## Chlorocebus sabaeus Glyceraldehyde-3-phosphate dehydrogenase (A0A0D9RDR4)

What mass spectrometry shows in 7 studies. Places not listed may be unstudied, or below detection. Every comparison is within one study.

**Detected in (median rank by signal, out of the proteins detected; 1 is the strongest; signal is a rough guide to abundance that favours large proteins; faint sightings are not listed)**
Vero E6 cells: no. 12 of 5100 (2 studies, 12 to 13)
Vero E6 cells (Chlorocebus sabaeus with Severe acute respiratory syndrome coronavirus 2): no. 11 of 2900 (6 studies, 8 to 20)
COS-7 cells: no. 40 of 7900 (1 study)